**Equus caballus Citrate transport protein (LOC100053137) [A0A9L0RKP8]**

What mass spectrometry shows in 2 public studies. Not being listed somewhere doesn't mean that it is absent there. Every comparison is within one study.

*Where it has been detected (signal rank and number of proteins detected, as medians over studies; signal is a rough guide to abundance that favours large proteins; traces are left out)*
• superficial digital flexor tendon — no. 2300 of 4600 (1 study)
• left atrium — no. 2000 of 3100 (1 study)
• common digital extensor tendon — no. 2200 of 3800 (1 study)
• right atrium — no. 2000 of 3000 (1 study)
• deep digital flexor tendon — no. 2300 of 3900 (1 study)